**LOC_Os11g10750, Carboxypeptidase in Oryza sativa**

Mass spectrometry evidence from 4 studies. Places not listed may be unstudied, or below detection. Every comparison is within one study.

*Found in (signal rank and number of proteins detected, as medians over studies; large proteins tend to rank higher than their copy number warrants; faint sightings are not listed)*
- leaf (Oryza sativa with Magnaporthe oryzae) [rank 1100 of 2300 (1 study)]
- leaf [rank 1600 of 4500 (2 studies, 980 to 2200)]
- anther [rank 1200 of 2000 (1 study)]
- shoot [rank 2800 of 4300 (1 study)]
- shoot (Oryza sativa with Rhizoctonia solani) [rank 2900 of 4300 (1 study)]